## QCR7 Cytochrome b-c1 complex subunit 7, Chlamydomonas reinhardtii

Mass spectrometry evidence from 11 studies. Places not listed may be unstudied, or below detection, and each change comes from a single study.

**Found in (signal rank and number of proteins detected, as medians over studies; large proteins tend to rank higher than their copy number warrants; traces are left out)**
cultured cells	#430 of 1900 (10 studies, middle half 360 to 500)

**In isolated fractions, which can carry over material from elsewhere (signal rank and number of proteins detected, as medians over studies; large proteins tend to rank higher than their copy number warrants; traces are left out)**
cultured cells, mitochondria	#57 of 600 (1 study)
cultured cells, thylakoid membranes	#170 of 1300 (1 study)